RHTO_06069 Peptidyl-prolyl cis-trans isomerase in Rhodotorula toruloides

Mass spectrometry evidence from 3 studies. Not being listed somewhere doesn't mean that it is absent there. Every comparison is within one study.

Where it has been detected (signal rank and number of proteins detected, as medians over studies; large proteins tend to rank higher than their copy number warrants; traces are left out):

cultured cells; no. 860 of 2800 (3 studies, 840 to 1200)

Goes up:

120 h stationary phase vs 48 h exponential phase, in Rhodotorula toruloides cells grown on xylose in batch bioreactors: 1.8x (n=3)
168 h late stationary phase vs 48 h exponential phase, in Rhodotorula toruloides cells grown on xylose in batch bioreactors: 1.9x (n=3)